# Sus scrofa EHBP1 (EH domain binding protein 1) [A0A4X1WCR2]

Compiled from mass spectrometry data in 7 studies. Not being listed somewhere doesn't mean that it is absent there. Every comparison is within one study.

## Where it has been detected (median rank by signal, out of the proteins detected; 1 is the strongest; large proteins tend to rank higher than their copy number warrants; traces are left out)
  anterior pituitary cells  #2000 of 6400 (1 study)
  left atrium  #2700 of 5200 (1 study)
  pituitary gland  #3100 of 6400 (1 study)
  right atrium  #2900 of 5200 (1 study)
  cerebral cortex  #2900 of 4600 (1 study)
  pancreatic ductal organoids  #3900 of 8300 (1 study)
  endometrium  #3200 of 5100 (1 study)
  left ventricle  #3200 of 5000 (1 study)
  caudate nucleus  #3300 of 5100 (1 study)
  right ventricle  #3400 of 5000 (1 study)

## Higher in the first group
  240 days vs 60 days of age, in backfat of Ningxiang barrow pigs: 1.3-fold (n=3)